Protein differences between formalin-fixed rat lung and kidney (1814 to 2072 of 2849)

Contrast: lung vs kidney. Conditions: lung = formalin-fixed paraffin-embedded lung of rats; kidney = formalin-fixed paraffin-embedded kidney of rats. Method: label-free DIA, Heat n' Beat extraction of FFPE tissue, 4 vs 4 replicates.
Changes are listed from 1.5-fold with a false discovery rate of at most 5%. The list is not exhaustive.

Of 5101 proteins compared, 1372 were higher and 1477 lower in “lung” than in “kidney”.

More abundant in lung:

| gene | accession | protein | factor | same direction in | q |
| --- | --- | --- | --- | --- | --- |
| Irgq | A0A8I5ZUT2 | Immunity-related GTPase Q | 2.1-fold | 4/4 | 0.001 |
| Pdcd11 | A0A8I6AFK2 |  | 2.1-fold | 4/4 | 0.002 |
| Prdx6 | O35244 | Peroxiredoxin-6 | 2.1-fold | 4/4 | 0.0004 |
| Ttr | P02767 | Transthyretin | 2.1-fold | 4/4 | 2e-09 |
| Atl1 | A0A8I6GAH6 | Atlastin-1 | 2.1-fold | 4/4 | 0.0001 |
| Pbrm1 | A0A8I5ZMW9 | Polybromo 1 | 2.1-fold | 3/3 | 0.006 |
| Erbin | A0A8I5ZWX2 | Erbin | 2.1-fold | 4/4 | 3e-05 |
| B2m | P07151 | Beta-2-microglobulin | 2.1-fold | 4/4 | 8e-06 |
| Ppm1f | Q9WVR7 | Protein phosphatase 1F | 2.1-fold | 4/4 | 1e-06 |
| Slfn5 | A0A096MK60 | Schlafen family member 5 | 2.1-fold | 4/4 | 7e-08 |
| Apoh | Q5I0M1 |  | 2.1-fold | 4/4 | 0.001 |
| Cdh13 | A0A8I6G502 |  | 2.1-fold | 4/4 | 2e-05 |
| Ppp1r37 | B2RYF1 | Protein phosphatase 1 regulatory subunit 37 | 2.1-fold | 4/4 | 0.001 |
| Cbr3 | B2GV72 | Carbonyl reductase [NADPH] 3 | 2.1-fold | 4/4 | 0.002 |
| Casp7 | A0A0G2K9Z4 | Caspase 7 | 2.1-fold | 4/4 | 6e-06 |
| Coro2b | F1LMV9 | Coronin | 2.1-fold | 4/4 | 0.002 |
| Aspn | M0R5F1 |  | 2.1-fold | 4/4 | 0.02 |
| Il6st | A0A8I5Y7Q5 | Interleukin-6 receptor subunit beta | 2.1-fold | 4/4 | 0.009 |
| Arhgdib | Q5M860 |  | 2.1-fold | 4/4 | 1e-06 |
| Sirpa | P97710 | Tyrosine-protein phosphatase non-receptor type substrate 1 | 2.1-fold | 4/4 | 7e-05 |
| Cxadr | Q9R066 | Coxsackievirus and adenovirus receptor homolog | 2.1-fold | 4/4 | 3e-06 |
| Cpm | D4A9Q5 |  | 2.1-fold | 4/4 | 0.0003 |
| Parp14 | F1LZ05 | Poly [ADP-ribose] polymerase | 2.1-fold | 4/4 | 3e-06 |
| Ppp1r18 | G3V629 | RGD1309543 protein | 2.1-fold | 4/4 | 2e-06 |
| Phkg1 | P13286 | Phosphorylase b kinase gamma catalytic chain, skeletal muscle/heart isoform | 2.1-fold | 2/2 | 0.0002 |
| Usp25 | A0A8I5ZPF8 | Ubiquitin carboxyl-terminal hydrolase 25 | 2.1-fold | 4/4 | 8e-05 |
| Cdc42bpg | D3Z837 | non-specific serine/threonine protein kinase | 2.1-fold | 4/4 | 1e-05 |
| Cacna2d1 | A0A8J8XTR6 | Calcium voltage-gated channel auxiliary subunit alpha2delta 1 | 2.1-fold | 4/4 | 6e-06 |
| Nup54 | P70582 | Nuclear pore complex protein Nup54 | 2.1-fold | 4/4 | 0.0001 |
| Strn4 | A0A8I6AK86 | Striatin 4 | 2.1-fold | 4/4 | 5e-05 |
| Tubb6 | Q4QQV0 |  | 2.1-fold | 4/4 | 1e-06 |
| Cep131 | D4AEL8 | Centrosomal protein 131 | 2.1-fold | 4/4 | 0.004 |
| Lpp | Q5XI07 | Lipoma-preferred partner homolog | 2.1-fold | 4/4 | 1e-07 |
| Serping1 | Q6P734 | Plasma protease C1 inhibitor | 2.1-fold | 4/4 | 1e-06 |
| Rexo2 | A0A0G2K038 | Oligoribonuclease, mitochondrial | 2.1-fold | 4/4 | 1e-06 |
| Txndc5 | A0A8I6APN3 | protein disulfide-isomerase | 2.1-fold | 4/4 | 2e-06 |
| Smpdl3b | Q4V7D9 | Acid sphingomyelinase-like phosphodiesterase | 2.1-fold | 4/4 | 5e-06 |
| Ppt1 | P45479 | Palmitoyl-protein thioesterase 1 | 2.1-fold | 4/4 | 3e-06 |
| Rab8b | P70550 | Ras-related protein Rab-8B | 2.1-fold | 4/4 | 6e-07 |
| Map4k2 | D3ZXB1 | Mitogen-activated protein kinase kinase kinase kinase | 2.1-fold | 4/4 | 0.008 |
| Triobp | A0A0G2K1P8 | TRIO and F-actin binding protein | 2.1-fold | 4/4 | 6e-07 |
| Gnai2 | P04897 | Guanine nucleotide-binding protein G(i) subunit alpha-2 | 2.1-fold | 4/4 | 2e-08 |
| Pkn1 | Q63433 | Serine/threonine-protein kinase N1 | 2.1-fold | 4/4 | 4e-07 |
| Actn1 | Q6T487 | Actinin, alpha 1 | 2.1-fold | 4/4 | 1e-08 |
| Cbr1 | P47727 | Carbonyl reductase [NADPH] 1 | 2.1-fold | 4/4 | 7e-08 |
| Smarcd2 | O54772 | SWI/SNF-related matrix-associated actin-dependent regulator of chromatin subfamily D member 2 | 2.1-fold | 4/4 | 2e-06 |
| Eml4 | A0A0G2K2Z0 | Echinoderm microtubule-associated protein-like 4 | 2-fold | 4/4 | 7e-06 |
| Clu | P05371 | Clusterin | 2-fold | 4/4 | 1e-08 |
| Prxl2a | Q6AXX6 | Peroxiredoxin-like 2A | 2-fold | 4/4 | 0.0007 |
| Clasp1 | A0A1B0GWM1 | Cytoplasmic linker associated protein 1 | 2-fold | 4/4 | 6e-05 |
| Golim4 | D3ZM57 | Golgi integral membrane protein 4 | 2-fold | 4/4 | 4e-05 |
| Cfh | G3V9R2 | Complement factor H | 2-fold | 4/4 | 3e-06 |
| Mindy2 | A0A8I5ZV90 | Ubiquitin carboxyl-terminal hydrolase | 2-fold | 4/4 | 0.0002 |
| H2az1 | P0C0S7 | Histone H2A.Z | 2-fold | 4/4 | 6e-06 |
| Lcn12 | A0A8I5YC83 |  | 2-fold | 4/4 | 8e-06 |
| Dclk1 | A0A0G2KB92 | Doublecortin-like kinase 1 | 2-fold | 4/4 | 0.0002 |
| Zc3h18 | A0A8I5ZUH8 |  | 2-fold | 4/4 | 0.02 |
| Sparc | P16975 | SPARC | 2-fold | 4/4 | 0.001 |
| Nup188 | F1LRC6 | Nucleoporin NUP188 | 2-fold | 4/4 | 7e-05 |
| Arhgef12 | D3ZYR0 | Rho guanine nucleotide exchange factor 12 | 2-fold | 4/4 | 6e-08 |
| Wasf2 | Q5FWU0 | Wiskott-Aldrich syndrome protein family member | 2-fold | 4/4 | 2e-07 |
| Trip6 | A0A8I5ZY85 |  | 2-fold | 4/4 | 9e-05 |
| Rnf213 | A0A8I6AKP6 | Ring finger protein 213 | 2-fold | 4/4 | 0.002 |
| Gale | P18645 | UDP-glucose 4-epimerase | 2-fold | 4/4 | 0.003 |
| Tm9sf1 | Q66HF2 | Transmembrane 9 superfamily member 1 | 2-fold | 3/3 | 0.02 |
| Itgb5 | A0A8I5ZKE8 | Integrin beta | 2-fold | 4/4 | 0.001 |
| ifitm3 | P26376 | Interferon-induced transmembrane protein 3 | 2-fold | 4/4 | 8e-06 |
| Sh3gl1 | O35964 | Endophilin-A2 | 2-fold | 4/4 | 7e-08 |
| Prx | Q63425 | Periaxin | 2-fold | 4/4 | 3e-05 |
| H2ax | D3ZXP3 |  | 2-fold | 4/4 | 4e-05 |
| Dcaf6 | A0A8I5Y6I7 | DDB1- and CUL4-associated factor 6 | 2-fold | 3/3 | 0.002 |
| Alox15 | Q02759 | Polyunsaturated fatty acid lipoxygenase ALOX15 | 2-fold | 4/4 | 5e-05 |
| Mier1 | A0A8I5ZWG7 | Mesoderm induction early response protein 1 | 2-fold | 4/4 | 0.009 |
| Papola | A0A8I6A6U9 | Poly(A) polymerase | 2-fold | 4/4 | 0.005 |
| Ythdf1 | F7F2Q6 | YTH domain-containing family protein | 2-fold | 4/4 | 0.003 |
| Gstm1 | P04905 | Glutathione S-transferase Mu 1 | 2-fold | 4/4 | 3e-06 |
| Atp2b1 | A0A8I6AD42 | Calcium-transporting ATPase | 2-fold | 4/4 | 3e-08 |
| Heatr5a | F1LSK5 | HEAT repeat containing 5A | 2-fold | 4/4 | 0.003 |
| Olfml1 | Q66H86 | Olfactomedin-like protein 1 | 2-fold | 4/4 | 2e-06 |
| Colgalt1 | B1H282 |  | 2-fold | 4/4 | 1e-07 |
| Ifitm2 | Q9R175 | Interferon induced transmembrane protein 3 | 2-fold | 4/4 | 0.002 |
| Rock1 | Q63644 | Rho-associated protein kinase 1 | 2-fold | 4/4 | 2e-06 |
| Slain2 | A0A8I6AIE0 | SLAIN motif family, member 2 | 2-fold | 4/4 | 8e-06 |
| Poglut3 | Q566E5 | Protein O-glucosyltransferase 3 | 2-fold | 4/4 | 3e-06 |
| Mcm7 | F7F0X7 |  | 2-fold | 4/4 | 2e-05 |
| Mbd2 | D4A986 | Methyl-CpG binding domain protein 2 | 2-fold | 4/4 | 0.0002 |
| Lrrfip2 | A0A8I5ZMY2 | Leucine-rich repeat flightless-interacting protein 2 | 2-fold | 4/4 | 4e-06 |
| Chmp2b | F1M8B7 | Charged multivesicular body protein 2B | 2-fold | 4/4 | 2e-07 |
| Mxra8 | A0A0G2KB26 | Matrix remodeling-associated protein 8 | 2-fold | 4/4 | 8e-07 |
| Sult1a1 | P17988 | Sulfotransferase 1A1 | 1.9-fold | 4/4 | 2e-05 |
| Cwc15 | Q5BJP2 | Spliceosome-associated protein CWC15 homolog | 1.9-fold | 4/4 | 0.001 |
| Trim21 | D4ACF2 | E3 ubiquitin-protein ligase TRIM21 | 1.9-fold | 4/4 | 2e-05 |
| Rbms2 | A0A0G2JYJ7 | RNA binding motif, single stranded interacting protein 2 | 1.9-fold | 4/4 | 9e-05 |
| Slc12a2 | A0A8I5ZP25 | Solute carrier family 12 member 2 | 1.9-fold | 4/4 | 3e-05 |
| Clip1 | A0A0G2K681 | CAP-GLY domain containing linker protein 1 | 1.9-fold | 4/4 | 5e-06 |
| Ppp1r12c | A0A0G2K4R1 | Protein phosphatase 1 regulatory subunit | 1.9-fold | 4/4 | 2e-06 |
| Lamc1 | F1MAA7 | Laminin subunit gamma-1 | 1.9-fold | 4/4 | 1e-07 |
| Plcb3 | A0A8I5ZLC4 | 1-phosphatidylinositol 4,5-bisphosphate phosphodiesterase | 1.9-fold | 4/4 | 5e-06 |
| Dpep1 | P31430 | Dipeptidase 1 | 1.9-fold | 4/4 | 3e-08 |
| Cp | A0A0G2K9I6 | Ceruloplasmin | 1.9-fold | 4/4 | 2e-07 |
| Gpt | P25409 | Alanine aminotransferase 1 | 1.9-fold | 4/4 | 0.01 |
| Slmap | A0A0G2JWA5 | Sarcolemmal membrane-associated protein | 1.9-fold | 4/4 | 0.0002 |
| Dnajc8 | Q642C0 | DnaJ homolog subfamily C member 8 | 1.9-fold | 4/4 | 0.0005 |
| Gstm5 | Q9Z1B2 | Glutathione S-transferase Mu 5 | 1.9-fold | 4/4 | 0.0002 |
| Ahsg | P24090 | Alpha-2-HS-glycoprotein | 1.9-fold | 4/4 | 8e-06 |
| Srgap2 | D4A208 | SLIT-ROBO Rho GTPase-activating protein 2 | 1.9-fold | 4/4 | 0.006 |
| Src | Q9WUD9 | Proto-oncogene tyrosine-protein kinase Src | 1.9-fold | 4/4 | 4e-07 |
| Pygb | A0A8I6GKE5 | Alpha-1,4 glucan phosphorylase | 1.9-fold | 4/4 | 4e-07 |
| Acbd6 | Q5RJK8 | Acyl-CoA-binding domain-containing protein 6 | 1.9-fold | 4/4 | 0.02 |
| Apoc3 | A0A0H2UI39 | Apolipoprotein C-III | 1.9-fold | 4/4 | 7e-06 |
| Tapbp | A0A8I5ZLY7 | TAP binding protein | 1.9-fold | 4/4 | 6e-05 |
| Stat2 | F7EYG9 |  | 1.9-fold | 4/4 | 4e-05 |
| RT1-Bb | F7EQR2 |  | 1.9-fold | 4/4 | 4e-06 |
| Slk | O08815 | STE20-like serine/threonine-protein kinase | 1.9-fold | 4/4 | 5e-08 |
| Recql | Q6AYJ1 | ATP-dependent DNA helicase Q1 | 1.9-fold | 4/4 | 0.0003 |
| Top2b | A0A8I5Y7L4 | DNA topoisomerase 2 | 1.9-fold | 4/4 | 5e-07 |
| Tubgcp2 | B2RYP8 |  | 1.9-fold | 4/4 | 0.0005 |
| Mrto4 | A0A8I5ZWZ6 | Ribosome assembly factor mrt4 | 1.9-fold | 2/2 | 0.03 |
| Igf2bp3 | A0A0G2K0Y2 | Insulin-like growth factor 2 mRNA binding protein 3 | 1.9-fold | 4/4 | 0.002 |
| Arhgef6 | Q5XXR3 | Rho guanine nucleotide exchange factor 6 | 1.9-fold | 4/4 | 2e-05 |
| Mx1 | P18588 | Interferon-induced GTP-binding protein Mx1 | 1.9-fold | 4/4 | 0.0001 |
| Ldhal6b | Q7TNA8 | L-lactate dehydrogenase | 1.9-fold | 4/4 | 0.0002 |
| Cutc | D4A6T5 | Copper homeostasis protein cutC homolog | 1.9-fold | 4/4 | 4e-05 |
| Gatad2a | G3V8R7 | GATA zinc finger domain containing 2A | 1.9-fold | 4/4 | 0.001 |
| Tubb1 | M0R8B6 | Tubulin beta chain | 1.9-fold | 4/4 | 1e-05 |
| Shc1 | G3V8S2 | SHC-transforming protein 1 | 1.9-fold | 4/4 | 0.004 |
| Msn | A0A8I5ZUJ9 |  | 1.9-fold | 4/4 | 6e-09 |
| Dag1 | F1M8K0 | Dystroglycan 1 | 1.9-fold | 4/4 | 6e-07 |
| Wars1 | F8WFH8 | Tryptophan--tRNA ligase, cytoplasmic | 1.9-fold | 4/4 | 2e-07 |

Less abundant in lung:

| gene name | protein id | factor | same direction in | q |
| --- | --- | --- | --- | --- |
| Acbd4 | Q6DGF9 | 2.8-fold | 2/2 | 0.003 |
| Txnrd1 | O89049 | 2.8-fold | 4/4 | 3e-09 |
| Chchd6 | D4A7N1 | 2.8-fold | 4/4 | 6e-09 |
| Pgm3 | B2RYN0 | 2.8-fold | 4/4 | 1e-08 |
| Ech1 | Q62651 | 2.8-fold | 4/4 | 1e-09 |
| Idnk | Q32PY9 | 2.8-fold | 3/3 | 5e-05 |
| Mtm1 | Q6AXQ4 | 2.8-fold | 4/4 | 5e-05 |
| Lztfl1 | Q562C6 | 2.8-fold | 4/4 | 3e-08 |
| Adi1 | Q562C9 | 2.8-fold | 4/4 | 2e-07 |
| Wdfy3 | A0A0G2K9M4 | 2.8-fold | 4/4 | 1e-05 |
| Epb41l1 | A0A0G2K0B2 | 2.8-fold | 4/4 | 4e-08 |
| Fam98c | A0A8I6AIQ3 | 2.8-fold | 4/4 | 2e-07 |
| Fxn | M0RAK4 | 2.8-fold | 4/4 | 1e-07 |
| Ckmt1 | P25809 | 2.8-fold | 4/4 | 5e-08 |
| Aldh16a1 | Q3T1L0 | 2.8-fold | 4/4 | 3e-09 |
| Ak3 | Q6P2A5 | 2.8-fold | 4/4 | 4e-09 |
| Card19 | A0A0G2K7J6 | 2.8-fold | 4/4 | 2e-06 |
| Dhcr7 | Q9Z2Z8 | 2.8-fold | 4/4 | 0.002 |
| Mrpl44 | Q4G067 | 2.7-fold | 4/4 | 5e-07 |
| Retsat | A0A8I6A1R3 | 2.7-fold | 4/4 | 3e-08 |
| Eps8 | F1M3L7 | 2.7-fold | 4/4 | 7e-06 |
| Larp4b | A0A8I6AUI4 | 2.7-fold | 4/4 | 3e-06 |
| Gstp1 | P04906 | 2.7-fold | 4/4 | 1e-08 |
| Clic1 | Q6MG61 | 2.7-fold | 4/4 | 1e-08 |
| Afg3l2 | A0A8I5ZLF3 | 2.7-fold | 4/4 | 2e-09 |
| Ctsh | P00786 | 2.7-fold | 4/4 | 7e-09 |
| Yif1a | A0A0G2K050 | 2.7-fold | 2/2 | 0.003 |
| Tfam | Q91ZW1 | 2.7-fold | 4/4 | 2e-07 |
| Mrpl47 | F7EW23 | 2.7-fold | 4/4 | 3e-06 |
| Npl | A0A8I5ZK42 | 2.7-fold | 4/4 | 5e-05 |
| Mrpl49 | A0A8I6AG94 | 2.7-fold | 4/4 | 3e-06 |
| Aldh5a1 | P51650 | 2.7-fold | 4/4 | 1e-05 |
| Sod1 | P07632 | 2.7-fold | 4/4 | 1e-07 |
| Ephx1 | P07687 | 2.7-fold | 4/4 | 9e-09 |
| Rufy3 | A0A8I6ARF6 | 2.7-fold | 4/4 | 2e-05 |
| Eef1a2 | P62632 | 2.7-fold | 4/4 | 1e-05 |
| Snta1 | A0A8J8Y1B9 | 2.7-fold | 4/4 | 3e-07 |
| Cobll1 | F1M124 | 2.7-fold | 4/4 | 8e-08 |
| Xrcc5 | G3V817 | 2.7-fold | 2/2 | 0.004 |
| Srr | Q76EQ0 | 2.7-fold | 4/4 | 9e-06 |
| Acox3 | F1M9A7 | 2.6-fold | 4/4 | 3e-06 |
| Glrx5 | D4ADD7 | 2.6-fold | 4/4 | 2e-06 |
| Qrsl1 | Q5FWT5 | 2.6-fold | 2/2 | 0.0006 |
| Gapdh-ps17 | D3ZME3 | 2.6-fold | 4/4 | 1e-05 |
| Hddc3 | D4A500 | 2.6-fold | 3/3 | 9e-06 |
| Scrn2 | Q6AYR8 | 2.6-fold | 4/4 | 2e-07 |
| Rhot2 | Q7TSA0 | 2.6-fold | 4/4 | 4e-05 |
| Armc1 | B0BN83 | 2.6-fold | 4/4 | 2e-06 |
| Uqcc2 | B5DFN3 | 2.6-fold | 4/4 | 8e-07 |
| Itga6 | A0A8I6AJE9 | 2.6-fold | 4/4 | 4e-08 |
| Alpl | P08289 | 2.6-fold | 4/4 | 1e-07 |
| Pkp3 | A0A8I5YBE4 | 2.6-fold | 4/4 | 3e-06 |
| Lap3 | Q68FS4 | 2.6-fold | 4/4 | 4e-10 |
| Q5M951 | Q5M951 | 2.6-fold | 4/4 | 7e-07 |
| Iars2 | A0A0G2K261 | 2.6-fold | 4/4 | 4e-09 |
| Fhit | Q9JIX3 | 2.6-fold | 4/4 | 0.0002 |
| Bcl2l1 | P53563 | 2.5-fold | 4/4 | 8e-05 |
| Mrps17 | D3ZTR1 | 2.5-fold | 3/3 | 0.02 |
| Sts | P15589 | 2.5-fold | 4/4 | 6e-06 |
| Ttn | A0A8I5ZUN3 | 2.5-fold | 4/4 | 0.001 |
| Eefsec | A0A8I6AN39 | 2.5-fold | 4/4 | 1e-06 |
| Castor1 | Q5BJZ0 | 2.5-fold | 3/3 | 0.0004 |
| Ciao3 | Q5BK18 | 2.5-fold | 4/4 | 0.0002 |
| Mroh1 | A0A0G2JV05 | 2.5-fold | 4/4 | 0.0007 |
| Osbpl8 | A0A0G2JXN8 | 2.5-fold | 4/4 | 2e-05 |
| Tkt | P50137 | 2.5-fold | 4/4 | 1e-09 |
| ENSRNOG00000068792 | A0A0G2JWC0 | 2.5-fold | 4/4 | 2e-05 |
| Mcat | D3ZPF2 | 2.5-fold | 4/4 | 1e-05 |
| Rpl7-ps3 | Q7TP62 | 2.5-fold | 4/4 | 4e-07 |
| Prom1 | A0A0G2JT89 | 2.5-fold | 4/4 | 7e-07 |
| Napsa | F7FL28 | 2.5-fold | 4/4 | 1e-07 |
| Tomm70 | Q75Q39 | 2.5-fold | 4/4 | 7e-09 |
| Msi2 | A0A8I6AQW7 | 2.5-fold | 4/4 | 4e-07 |
| Slc1a1 | P51907 | 2.5-fold | 4/4 | 2e-06 |
| Emc7 | D3ZQL1 | 2.5-fold | 4/4 | 2e-06 |
| Mix23 | D4A305 | 2.5-fold | 4/4 | 0.0006 |
| Snx12 | D4A719 | 2.5-fold | 4/4 | 7e-08 |
| Gsta5 | P46418 | 2.5-fold | 4/4 | 1e-05 |
| Cgnl1 | D4A3V5 | 2.4-fold | 4/4 | 8e-09 |
| Ap3s2 | B0BNM6 | 2.4-fold | 4/4 | 0.0001 |
| Mavs | Q66HG9 | 2.4-fold | 4/4 | 4e-09 |
| Pkp4 | A0A8I5ZTQ8 | 2.4-fold | 4/4 | 0.0004 |
| Klc4 | Q5PQM2 | 2.4-fold | 4/4 | 2e-07 |
| Dohh | Q5PPJ4 | 2.4-fold | 4/4 | 0.0002 |
| Fkbp9 | Q66H94 | 2.4-fold | 4/4 | 0.0001 |
| Acyp2 | P35745 | 2.4-fold | 4/4 | 1e-05 |
| Gstm6l | A0A0G2K6L4 | 2.4-fold | 3/3 | 0.004 |
| Acp2 | F7F1A3 | 2.4-fold | 4/4 | 1e-05 |
| Pam16 | A0A8I5ZMD9 | 2.4-fold | 4/4 | 5e-06 |
| Grsf1 | A0A0G2JTY6 | 2.4-fold | 4/4 | 5e-07 |
| Rmdn3 | Q66H15 | 2.4-fold | 4/4 | 5e-05 |
| ENSRNOG00000069456 | A0A8I6GJ97 | 2.4-fold | 4/4 | 0.001 |
| Rab24 | A0A096MKB0 | 2.4-fold | 4/4 | 2e-06 |
| Ahcy | P10760 | 2.4-fold | 4/4 | 8e-09 |
| Ubac2 | A0A8I6AW27 | 2.4-fold | 4/4 | 0.0002 |
| Ccdc6 | D4AEK9 | 2.4-fold | 4/4 | 0.002 |
| Ndufaf5 | B2GV71 | 2.4-fold | 4/4 | 1e-05 |
| Gpx1 | P04041 | 2.4-fold | 4/4 | 8e-09 |
| Mlec | Q5FVQ4 | 2.4-fold | 4/4 | 1e-08 |
| Bcat2 | O35854 | 2.4-fold | 4/4 | 7e-08 |
| Pfkm | Q52KS1 | 2.4-fold | 4/4 | 2e-06 |
| Tnfaip8 | D4A9G3 | 2.4-fold | 4/4 | 6e-06 |
| Cygb | Q921A4 | 2.4-fold | 4/4 | 2e-08 |
| Ptgr2 | Q5BK81 | 2.4-fold | 4/4 | 9e-08 |
| Spp2 | Q62740 | 2.4-fold | 4/4 | 0.02 |
| Ppp2r1b | Q4QQT4 | 2.4-fold | 4/4 | 5e-07 |
| Nt5e | P21588 | 2.4-fold | 4/4 | 2e-05 |
| Dhrs7b | Q5RJY4 | 2.4-fold | 4/4 | 1e-05 |
| Cyp51a1 | Q64654 | 2.4-fold | 4/4 | 0.0006 |
| Psmb6 | P28073 | 2.4-fold | 4/4 | 2e-09 |
| Ptpmt1 | P0C089 | 2.4-fold | 4/4 | 0.0005 |
| Mmgt1 | B5DF51 | 2.3-fold | 3/3 | 8e-05 |
| Ces2c | O70631 | 2.3-fold | 4/4 | 0.0003 |
| Aamdc | A0A8I6GHU8 | 2.3-fold | 4/4 | 7e-07 |
| Ptcd3 | A0A8I6ANP8 | 2.3-fold | 3/3 | 3e-06 |
| Ahcyl1 | A0A8L2UQN5 | 2.3-fold | 4/4 | 4e-08 |
| Pex1 | A0A8I6ALA5 | 2.3-fold | 3/3 | 0.0006 |
| Mien1 | A0A8I5ZRY0 | 2.3-fold | 4/4 | 7e-08 |
| Unc119 | Q62885 | 2.3-fold | 4/4 | 1e-05 |
| Ppat | P35433 | 2.3-fold | 4/4 | 6e-05 |
| Rpl35al6 | F1M0T2 | 2.3-fold | 4/4 | 0.005 |
| Ntpcr | A0A8I6A3A7 | 2.3-fold | 4/4 | 3e-08 |
| Mia2 | A0A8I5ZSK4 | 2.3-fold | 4/4 | 2e-06 |
| Ide | P35559 | 2.3-fold | 4/4 | 1e-07 |
| Arhgap24 | Q5U2Z7 | 2.3-fold | 4/4 | 3e-07 |
| Mtch2 | A0A0G2K7P7 | 2.3-fold | 4/4 | 3e-08 |
| Myo5a | A0A0G2K4Y7 | 2.3-fold | 2/2 | 6e-05 |
| Emc2 | B0BNG0 | 2.3-fold | 4/4 | 2e-06 |
| Timm17b | A0A8J8XD91 | 2.3-fold | 3/3 | 0.0006 |
| Pcyt2 | O88637 | 2.3-fold | 4/4 | 0.0001 |